B2R6N9 (cDNA, FLJ93042, highly similar to Homo sapiens signal sequence receptor, alpha (translocon-associated protein alpha) (SSR1), mRNA) in Homo sapiens

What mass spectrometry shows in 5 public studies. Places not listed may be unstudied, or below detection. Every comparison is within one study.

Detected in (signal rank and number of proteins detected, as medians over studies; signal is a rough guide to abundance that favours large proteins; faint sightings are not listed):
  hTERT-BJ-5ta fibroblasts — no. 250 of 2300 (1 study)
  craniopharyngioma — no. 460 of 5300 (1 study)
  coronary artery smooth muscle cells — no. 560 of 3600 (2 studies, 500 to 630)
  T2 cells — no. 2300 of 4700 (1 study)